Canis lupus ALYREF – Aly/REF export factor

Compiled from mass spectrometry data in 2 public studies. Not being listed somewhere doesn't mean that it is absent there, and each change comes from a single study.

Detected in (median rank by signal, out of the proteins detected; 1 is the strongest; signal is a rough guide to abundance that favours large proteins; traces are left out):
- endothelial colony-forming cells: #670 of 7200 (1 study)
- SI-6 cells (Canis lupus familiaris with Influenza A virus): #530 of 1300 (1 study)
- MDCK cells (Canis lupus familiaris with Influenza A virus): #540 of 1300 (1 study)